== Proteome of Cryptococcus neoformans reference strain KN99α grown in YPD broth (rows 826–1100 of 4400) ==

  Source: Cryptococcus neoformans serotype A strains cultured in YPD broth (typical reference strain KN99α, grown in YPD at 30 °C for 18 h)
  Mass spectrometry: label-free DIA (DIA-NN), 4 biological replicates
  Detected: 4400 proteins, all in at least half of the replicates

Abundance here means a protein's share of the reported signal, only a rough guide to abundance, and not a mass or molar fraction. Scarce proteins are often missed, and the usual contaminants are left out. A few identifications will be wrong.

Nicotinate-nucleotide pyrophosphorylase [carboxylating] (CNAG_02779) [J9VIB9]: 0.018%; 3-hydroxyacyl-CoA dehydrogenase (CNAG_04308) [J9VWQ5]: 0.018%; UBX domain-containing protein 1 (CNAG_06625) [J9VW58]: 0.018%; Vacuolar protein-sorting-associated protein 4 (CNAG_04510) [J9VX80]: 0.018%; hydroxyacid-oxoacid transhydrogenase (CNAG_07316) [J9VDH1]: 0.018%; Uncharacterized protein (CNAG_02070) [J9VT03]: 0.018%; Sterol-binding protein (CNAG_04392) [J9VS83]: 0.018%; Endoplasmic reticulum transmembrane protein (CNAG_01307) [J9VSY5]: 0.018%; Phosphatidate cytidylyltransferase (CNAG_00970) [J9VL20]: 0.018%; ATPase GET3 (CNAG_01923) [J9VZM0]: 0.018%.
Proteasome subunit alpha type (CNAG_05792) [J9VRS2]: 0.018%; Eukaryotic translation initiation factor 3 subunit F (CNAG_06563) [J9VNL9]: 0.017%; Xenobiotic reductase (CNAG_01112) [J9VR03]: 0.017%; NADPH2:quinone reductase (CNAG_03618) [J9VI90]: 0.017%; E3 ubiquitin-protein ligase (CNAG_05355) [J9VZ98]: 0.017%; Dihydroxyacetone kinase (CNAG_02799) [J9VIA1]: 0.017%; proteasome endopeptidase complex (CNAG_02725) [J9VN10]: 0.017%; GTP-binding protein (CNAG_03022) [J9VPN8]: 0.017%; Glucosidase 2 subunit beta (CNAG_00461) [J9VEU9]: 0.017%; Electron transfer flavoprotein-ubiquinone oxidoreductase (CNAG_00462) [J9VJ18]: 0.017%.
Mannose-1-phosphate guanylyltransferase (CNAG_03320) [J9VT12]: 0.017%; Nonhistone protein 6 (CNAG_02115) [J9VSW0]: 0.017%; Small nuclear ribonucleoprotein Sm D2 (CNAG_03814) [J9VNP3]: 0.017%; Large subunit ribosomal protein L19 (CNAG_05635) [J9W020]: 0.017%; C-22 sterol desaturase (CNAG_06644) [J9VTL6]: 0.017%; ornithine carbamoyltransferase (CNAG_02812) [J9VKE2]: 0.017%; T-complex protein 1 subunit zeta (CNAG_04304) [J9VZ71]: 0.017%; Sarcosine oxidase (CNAG_05115) [J9VRS5]: 0.017%; Aryl-alcohol dehydrogenase (CNAG_02717) [J9VHS3]: 0.017%; Aspartokinase (HOM3) [J9VS37]: 0.017%.
histidinol-phosphate transaminase (CNAG_03812) [J9VGN9]: 0.017%; RNA-binding protein 8A (CNAG_02898) [J9VHW4]: 0.017%; Orotidine 5'-phosphate decarboxylase (CNAG_04961) [J9VIF2]: 0.017%; Chitin deacetylase 3 (CDA3) [P82476]: 0.017%; 26S proteasome regulatory subunit RPN2 (CNAG_06175) [J9VVD8]: 0.017%; KH domain-containing protein (CNAG_04716) [J9VST6]: 0.017%; Alpha-aminoadipic semialdehyde synthase (CNAG_00247) [J9VL43]: 0.017%; W2 domain-containing protein (CNAG_01270) [J9VK83]: 0.017%; Splicing factor 3A subunit 3 (CNAG_01549) [J9VYM4]: 0.017%; Stearoyl-CoA desaturase (Delta-9 desaturase) (CNAG_04687) [J9VVV4]: 0.016%.
3'(2'),5'-bisphosphate nucleotidase (CNAG_07354) [J9VIS3]: 0.016%; Pentafunctional AROM polypeptide (CNAG_03701) [J9VIG8]: 0.016%; Inositol-1-monophosphatase (CNAG_01823) [J9VZE3]: 0.016%; Uncharacterized protein (CNAG_00715) [J9VMC8]: 0.016%; Threonine aldolase (CNAG_02851) [J9VK75]: 0.016%; Stomatin family protein (CNAG_05229) [J9VPH0]: 0.016%; coproporphyrinogen oxidase (CNAG_02460) [J9VRX8]: 0.016%; ribose-phosphate diphosphokinase (CNAG_05365) [J9VZA8]: 0.016%; AFG3 family protein (CNAG_04032) [J9VGL8]: 0.016%; Uncharacterized protein (CNAG_03553) [J9VQM2]: 0.016%.
Arginase (CNAG_03542) [J9VQL1]: 0.016%; Probable acetate kinase (CNAG_06432) [J9W3A6]: 0.016%; small monomeric GTPase (CNAG_00293) [J9VDS7]: 0.016%; 26S proteasome regulatory subunit N8 (CNAG_00046) [J9VHT8]: 0.016%; Cytochrome c oxidase assembly factor 3 (CNAG_01493) [J9VYH1]: 0.016%; ATP-dependent (S)-NAD(P)H-hydrate dehydratase (CNAG_05097) [J9VIT7]: 0.016%; Dihydrokaempferol 4-reductase (CNAG_02181) [J9VSP0]: 0.016%; dihydroorotase (CNAG_00734) [J9VJS8]: 0.016%; Small nuclear ribonucleoprotein Sm D1 (CNAG_06779) [J9VI08]: 0.016%; Hypoxia up-regulated 1 (CNAG_03899) [J9VLF7]: 0.016%.
Eukaryotic translation initiation factor 6 (TIF6) [J9VT09]: 0.016%; ATP-dependent RNA helicase VAD1 (VAD1) [Q58Z64]: 0.016%; RuvB-like helicase (CNAG_00705) [J9VMB8]: 0.016%; Ferrochelatase (CNAG_05809) [J9VPE8]: 0.016%; Uncharacterized protein (CNAG_03566) [J9VYI4]: 0.016%; GAMM1 protein (CNAG_06946) [J9VKZ1]: 0.016%; ADP-ribosylation factor GTPase-activating protein 2/3 (CNAG_05314) [J9VMB5]: 0.016%; Hsp90 chaperone protein kinase-targeting subunit (CNAG_01391) [J9VJV8]: 0.016%; 26S proteasome complex subunit SEM1 (CNAG_06402) [J9W379]: 0.016%; anthranilate synthase (CNAG_06679) [J9VTP7]: 0.016%.
Hydrolase (CNAG_03069) [J9VPJ9]: 0.016%; Uncharacterized protein (CNAG_01713) [J9VX12]: 0.016%; Pyridoxal phosphate homeostasis protein (CNAG_04399) [J9VZF5]: 0.016%; Protein transport protein SEC22 (CNAG_01190) [J9VL41]: 0.016%; Phosphoglycerate mutase (CNAG_05892) [J9VP01]: 0.016%; NADH-cytochrome b5 reductase (CNAG_06012) [J9VXV6]: 0.016%; Glycine cleavage system P protein (CNAG_01594) [J9VU52]: 0.016%; glutamate-5-semialdehyde dehydrogenase (CNAG_04990) [J9VRA9]: 0.015%; Elongation factor Ts, mitochondrial (TSF1) [J9VUV8]: 0.015%; Very-long-chain 3-oxoacyl-CoA reductase (CNAG_04488) [J9VRV4]: 0.015%.
UDP-glucose 4-epimerase (CNAG_00697) [J9VHG6]: 0.015%; CsbD-like domain-containing protein (CNAG_00075) [J9VD54]: 0.015%; Formate dehydrogenase (CNAG_06672) [J9VNC5]: 0.015%; Uncharacterized protein (CNAG_02704) [J9VKN6]: 0.015%; Mitochondrial protein (CNAG_06668) [J9VNZ0]: 0.015%; Glutamine-dependent NAD(+) synthetase (CNAG_01912) [J9VV24]: 0.015%; Proteasome subunit beta (CNAG_03816) [J9VG16]: 0.015%; Mitochondrial fission 1 protein (CNAG_02519) [J9VRR2]: 0.015%; DNA-directed RNA polymerases I, II, and III subunit RPABC1 (CNAG_00793) [J9VK16]: 0.015%; Uncharacterized protein (CNAG_04361) [J9VRK4]: 0.015%.
Deacetylase (CNAG_06291) [J9VYM3]: 0.015%; Actin binding protein (CNAG_04196) [J9VRR4]: 0.015%; Protein phosphatase (CNAG_00500) [J9VGY4]: 0.015%; Uncharacterized protein (CNAG_01113) [J9VLB2]: 0.015%; Sulfatase-modifying factor enzyme domain-containing protein (CNAG_04737) [J9VSR9]: 0.015%; Uncharacterized protein (CNAG_04045) [J9VPC8]: 0.015%; NmrA-like domain-containing protein (CNAG_04938) [J9VNM2]: 0.015%; Uncharacterized protein (CNAG_07665) [J9VND3]: 0.015%; Lupus La protein (CNAG_02301) [J9VQ46]: 0.015%; SBDS family rRNA metabolism protein (CNAG_06881) [J9VR00]: 0.015%.
Cytoplasmic protein (CNAG_03865) [J9VNU1]: 0.015%; NADH dehydrogenase [ubiquinone] 1 alpha subcomplex subunit 1 (CNAG_00536) [J9VF06]: 0.015%; Fungal-type protein kinase domain-containing protein (CNAG_06299) [J9W0Q3]: 0.015%; Diphosphomevalonate decarboxylase (CNAG_05125) [J9VRT5]: 0.015%; Sulfite reductase (NADPH) flavoprotein alpha-component (CNAG_03168) [J9VXI8]: 0.015%; AGC/Akt protein kinase (CNAG_06301) [J9VVQ2]: 0.015%; Sorbitol dehydrogenase (CNAG_00269) [J9VDR2]: 0.015%; Cytochrome P450, family 51 (Sterol 14-demethylase) (CNAG_00040) [J9VHT4]: 0.015%; CAP64 gene product-related (CNAG_00701) [J9VMB3]: 0.015%; Potassium/sodium efflux P-type ATPase, fungal-type (CNAG_05592) [J9W462]: 0.015%.
Small ribosomal subunit protein mS35 (CNAG_01797) [J9VZC3]: 0.015%; Uncharacterized protein (CNAG_03793) [T2BQ71]: 0.015%; Membrane fraction protein (CNAG_05154) [J9VPB7]: 0.015%; Thiol methyltransferase 1 (CNAG_00543) [J9VLU9]: 0.015%; 26S proteasome regulatory subunit N9 (CNAG_04014) [J9VLQ3]: 0.015%; Dihydroorotate dehydrogenase (quinone), mitochondrial (CNAG_02794) [J9VIA6]: 0.015%; Fe2OG dioxygenase domain-containing protein (CNAG_01772) [J9W1L5]: 0.015%; ATP-dependent permease YOR1 (YOR1) [J9VQH1]: 0.014%; Presequence protease, mitochondrial (CNAG_01339) [J9VMX9]: 0.014%; Histone acetyltransferase type B subunit 2 (CNAG_03297) [J9VQJ0]: 0.014%.
short-chain 2-methylacyl-CoA dehydrogenase (CNAG_06431) [J9W114]: 0.014%; 6,7-dimethyl-8-ribityllumazine synthase (CNAG_05712) [J9VTV6]: 0.014%; Cytosine deaminase (CNAG_00613) [J9VF76]: 0.014%; ribose-phosphate diphosphokinase (CNAG_03335) [J9VXX2]: 0.014%; Trehalase (NTH1) [Q059G5]: 0.014%; Arginine biosynthesis bifunctional protein ArgJ, mitochondrial (CNAG_01238) [J9VL07]: 0.014%; Maltose O-acetyltransferase (CNAG_05023) [J9VIK7]: 0.014%; Post-transcriptional regulator MKT1 (MKT1) [J9VT48]: 0.014%; Exportin-1 (CNAG_03418) [J9VQ89]: 0.014%; mevalonate kinase (CNAG_02686) [J9VKQ5]: 0.014%.
Epsin (CNAG_02213) [J9VMA6]: 0.014%; DUF7704 domain-containing protein (CNAG_01924) [J9W1Y5]: 0.014%; Large subunit ribosomal protein L15 (CNAG_04180) [J9VR53]: 0.014%; Aconitate hydratase, mitochondrial (CNAG_07908) [J9VVZ8]: 0.014%; Translation initiation factor eIF-1A (CNAG_05455) [J9W3W9]: 0.014%; C2 domain-containing protein, variant (CNAG_00522) [T2BQC1]: 0.014%; Gly-Xaa carboxypeptidase (CNAG_03420) [J9VVK0]: 0.014%; Septin (CNAG_01740) [J9VU34]: 0.014%; J domain-containing protein (CNAG_00326) [J9VLB3]: 0.014%; Serine/threonine-protein kinase YPK1 (YPK1) [J9W0G9]: 0.014%.
Orotate phosphoribosyltransferase (URA5) [J9VQB3]: 0.014%; sphingolipid C(9)-methyltransferase (CNAG_01475) [J9VT98]: 0.014%; Translation machinery-associated protein 20 (CNAG_02656) [J9VQQ8]: 0.014%; Malonic semialdehyde reductase (CNAG_03623) [J9VI95]: 0.014%; AP complex subunit beta (CNAG_05248) [J9VJV3]: 0.014%; Glycerophosphocholine acyltransferase 1 (CNAG_03991) [J9VJA9]: 0.014%; D-xylose 1-dehydrogenase (NADP(+), D-xylono-1,5-lactone-forming) (CNAG_00012) [J9VKC0]: 0.014%; Tryptophan aminotransferase (CNAG_05820) [J9VU48]: 0.014%; Prefoldin subunit 2 (CNAG_00510) [J9VGZ2]: 0.014%; Template-activating factor I (CNAG_01598) [J9VTM3]: 0.014%.
Endoplasmic reticulum protein (CNAG_02891) [J9VQ22]: 0.014%; Splicing factor 3B subunit 1 (CNAG_04444) [J9VX11]: 0.014%; RNA helicase (CNAG_00809) [J9VMP7]: 0.014%; Autophagy-related protein (CNAG_00816) [J9VF50]: 0.014%; NAD-binding Rossmann fold oxidoreductase (CNAG_02117) [J9VMJ0]: 0.014%; Septum formation protein Maf (CNAG_05568) [J9W443]: 0.014%; STEEP1 domain-containing protein (CNAG_02340) [J9VSB6]: 0.014%; Uncharacterized protein (CNAG_02145) [J9VVD3]: 0.014%; Mitochondrial import inner membrane translocase subunit TIM14 (CNAG_00233) [J9VDK8]: 0.014%; Endothelin-converting enzyme (CNAG_03935) [J9VP38]: 0.014%.
Mediator of RNA polymerase II transcription subunit 4 (MED4) [J9VWP0]: 0.014%; Cytoplasmic protein (CNAG_03159) [J9VXH9]: 0.014%; Indigoidine synthase A family protein (CNAG_05600) [J9VXP0]: 0.014%; Pre-mRNA branch site protein p14 (CNAG_04977) [J9VIG4]: 0.014%; Cyclin-dependent kinase 1 (CNAG_01664) [J9VUC9]: 0.014%; RuvB-like helicase (CNAG_00108) [J9VKM9]: 0.014%; Phosphatidylserine decarboxylase (CNAG_00834) [J9VMR5]: 0.014%; Protein ROT1 (CNAG_04171) [J9VR46]: 0.014%; Ras family protein (CNAG_03876) [J9VIZ7]: 0.014%; Large ribosomal subunit protein uL29m (CNAG_04292) [J9VRZ2]: 0.014%.
NADH dehydrogenase (Ubiquinone) 1 alpha subcomplex 6 (CNAG_00573) [J9VJC3]: 0.013%; Tubulin-specific chaperone A (CNAG_01110) [J9VNP1]: 0.013%; Pyrroline-5-carboxylate reductase (CNAG_05899) [J9VUD1]: 0.013%; Pre-mRNA-processing-splicing factor 8 (CNAG_00147) [J9VI50]: 0.013%; Insulysin (CNAG_07805) [J9VJB1]: 0.013%; 6-phosphogluconate dehydrogenase NADP-binding domain-containing protein (CNAG_00275) [J9VEI1]: 0.013%; Phosphoadenosine phosphosulfate reductase (CNAG_03898) [J9VGY3]: 0.013%; Acireductone dioxygenase (ADI1) [J9VM78]: 0.013%; Plasma membrane ATPase (CNAG_03565) [J9VVZ0]: 0.013%; Inositol-3-phosphate synthase (INO1) [J9VYL3]: 0.013%.
Cell cycle arrest protein BUB3 (CNAG_02267) [J9VSH2]: 0.013%; Membrane transporter (CNAG_00539) [J9VH18]: 0.013%; Branchpoint-bridging protein (CNAG_01158) [J9VKJ6]: 0.013%; Uncharacterized protein (CNAG_05091) [J9VLN7]: 0.013%; Proteasome subunit alpha type (CNAG_03941) [J9VJ64]: 0.013%; RRM domain-containing protein (CNAG_06716) [J9VG46]: 0.013%; Nucleoprotein TPR (CNAG_07925) [J9VW84]: 0.013%; Cytoplasmic protein (CNAG_05745) [J9VP84]: 0.013%; RNA-binding protein VTS1 (VTS1) [J9VVN9]: 0.013%; Small subunit ribosomal protein S17 (CNAG_02838) [J9VQ73]: 0.013%.
Small subunit ribosomal protein S15 (CNAG_01679) [J9VUH9]: 0.013%; Mitochondrial splicing suppressor (CNAG_06446) [J9W3C1]: 0.013%; NAD(P)-binding protein (CNAG_05823) [J9VNT8]: 0.013%; Eukaryotic translation initiation factor 3 subunit G (TIF35) [J9VN60]: 0.013%; Glucose oxidase (CNAG_06081) [J9W2F6]: 0.013%; Uncharacterized protein (CNAG_04612) [J9VT22]: 0.013%; Charged multivesicular body protein 1 (CNAG_00470) [J9VE65]: 0.013%; YbgI/family dinuclear metal center protein (CNAG_05614) [J9W1Z9]: 0.013%; Tip120-family protein (CNAG_07108) [J9VQT6]: 0.013%; Amidophosphoribosyltransferase (CNAG_02853) [J9VMK7]: 0.013%.
Nam9 protein (CNAG_03986) [J9VJA4]: 0.013%; Vacuolar protein 8 (CNAG_00354) [J9VIT9]: 0.013%; mRNA export factor (CNAG_06077) [J9VY13]: 0.013%; Hsp70-like protein (CNAG_01185) [J9VL44]: 0.013%; Sugar phosphate transporter domain-containing protein (CNAG_02036) [J9VNE4]: 0.013%; Ribosome recycling factor (CNAG_03965) [J9VP61]: 0.013%; Uncharacterized protein (CNAG_01562) [J9VTI4]: 0.013%; Alpha-MPP (CNAG_02074) [J9VVK3]: 0.013%; Transmembrane protein (CNAG_01824) [J9W1P9]: 0.013%; UDP-N-acetylglucosamine diphosphorylase (CNAG_05828) [J9VNU3]: 0.013%.
Uncharacterized protein (CNAG_06781) [J9VFZ9]: 0.013%; Ran GTPase-activating protein 1 (CNAG_01197) [J9VNF9]: 0.013%; Mitochondrial pyruvate carrier (CNAG_00270) [J9VEH7]: 0.013%; Cytoskeleton assembly control protein (CNAG_02237) [J9VQ91]: 0.013%; glutathione transferase (CNAG_04110) [J9VTU9]: 0.013%; Phosphoglycerate mutase (CNAG_04475) [J9VZL1]: 0.013%; Translation initiation factor 4G (CNAG_00402) [J9VLH4]: 0.013%; isopentenyl-diphosphate Delta-isomerase (CNAG_00265) [J9VEH5]: 0.013%; NADH dehydrogenase [ubiquinone] 1 beta subcomplex subunit 7 (CNAG_02833) [J9VQ77]: 0.013%; Pre-mRNA-splicing factor SYF1 (CNAG_02426) [J9VMG0]: 0.013%.
Ribosomal RNA methyltransferase Nop2 (CNAG_03724) [J9VNF3]: 0.013%; Phosphopantothenate-cysteine ligase (CNAG_02222) [J9VMX0]: 0.013%; Nuclear protein (CNAG_02998) [J9VM70]: 0.013%; Large subunit ribosomal protein L16 (CNAG_00535) [J9VEC1]: 0.013%; polynucleotide adenylyltransferase (CNAG_07410) [J9VPZ3]: 0.013%; Methylenetetrahydrofolate dehydrogenase (NAD ) (CNAG_06645) [J9VW74]: 0.013%; Ribosomal protein (CNAG_01819) [J9W1P4]: 0.013%; Prefoldin beta subunit (CNAG_05483) [J9W3Z3]: 0.013%; Anthranilate phosphoribosyltransferase (CNAG_00811) [J9VF46]: 0.013%; Large subunit ribosomal protein L14 (CNAG_02923) [J9VMD7]: 0.013%.
U6 snRNA-associated Sm-like protein LSm1 (LSM1) [J9VR98]: 0.013%; Cytochrome c oxidase-assembly factor COX23, mitochondrial (CNAG_06414) [J9VW00]: 0.012%; glutamine--tRNA ligase (CNAG_00084) [J9VFU1]: 0.012%; N-acetyltransferase domain-containing protein (CNAG_02508) [J9VRS1]: 0.012%; Mitochondrial pyruvate carrier (CNAG_00092) [J9VHY8]: 0.012%; Threonylcarbamoyl-AMP synthase (CNAG_02362) [J9VLX3]: 0.012%; NADH dehydrogenase [ubiquinone] iron-sulfur protein 4, mitochondrial (CNAG_06180) [J9VVE1]: 0.012%; Glycosyl hydrolase (CNAG_05077) [J9VLL9]: 0.012%; Uncharacterized protein (CNAG_05463) [J9VXD7]: 0.012%; Protein phosphatase inhibitor 2 (CNAG_02501) [J9VPI0]: 0.012%.
Ribosome assembly factor mrt4 (CNAG_03789) [J9VIQ4]: 0.012%; FUN14 family protein (CNAG_03995) [J9VP82]: 0.012%; 3-hydroxyanthranilate 3,4-dioxygenase (BNA1) [J9VPG1]: 0.012%; Uncharacterized protein (CNAG_07517) [J9VK88]: 0.012%; Uncharacterized protein (CNAG_04587) [J9VTP3]: 0.012%; Solute carrier family 25 (Mitochondrial aspartate/glutamate transporter), member 12/13 (CNAG_01769) [J9VU60]: 0.012%; RanBD1 domain-containing protein (CNAG_07322) [J9VE82]: 0.012%; Proteasome subunit beta (CNAG_05865) [J9VU93]: 0.012%; Endoribonuclease L-PSP (CNAG_06589) [J9VTD0]: 0.012%; IMS import disulfide relay-system CHCH-CHCH-like Cx9C domain-containing protein (CNAG_06344) [J9VVU4]: 0.012%.
Small EDRK-rich factor-like N-terminal domain-containing protein (CNAG_05367) [J9VX03]: 0.012%; Fumarate reductase (CNAG_07862) [J9VYC0]: 0.012%; Oxysterol-binding protein (CNAG_02139) [J9VVD7]: 0.012%; Cytoplasmic protein (CNAG_00673) [J9VEN2]: 0.012%; Cyclin-dependent kinases regulatory subunit (CNAG_05761) [J9VRP5]: 0.012%; Glycogen [starch] synthase (GSY1) [J9VTK7]: 0.012%; COX assembly mitochondrial protein (CNAG_02952) [J9VJX4]: 0.012%; Protein transporter SEC24 (CNAG_06773) [J9VG05]: 0.012%; Proteasome subunit alpha type (CNAG_04001) [J9VJB8]: 0.012%; Urease (URE1) [O13465]: 0.012%.
Pre-mRNA-processing factor 17 (CNAG_03349) [J9VXY5]: 0.012%; Cytoplasmic protein, variant (CNAG_06074) [T2BNM6]: 0.012%; Solute carrier family 25 (Mitochondrial carnitine/acylcarnitine transporter), member 20/29 (CNAG_03386) [J9VT62]: 0.012%; DUF3752 domain-containing protein (CNAG_06464) [J9VZ15]: 0.012%; Very-long-chain (3R)-3-hydroxyacyl-CoA dehydratase (CNAG_02487) [J9VLI7]: 0.012%; Uncharacterized protein (CNAG_03416) [J9VY51]: 0.012%; Nuclear pore complex protein Nup98-Nup96 (CNAG_07469) [J9VN45]: 0.012%; Small COPII coat GTPase SAR1 (CNAG_03853) [J9VL79]: 0.012%; Regucalcin (CNAG_05379) [J9VZC5]: 0.012%; Rab family protein (CNAG_06114) [J9VVQ1]: 0.012%.
O-methyltransferase (CNAG_04195) [J9VR65]: 0.012%; Nucleoporin p58/p45 (CNAG_00411) [J9VIX9]: 0.012%; Aldehyde dehydrogenase (NAD ) (CNAG_06628) [J9VNW2]: 0.012%; Thioredoxin domain-containing protein (CNAG_05626) [J9VX73]: 0.012%; glucan 1,3-beta-glucosidase (CNAG_02225) [J9VV60]: 0.011%.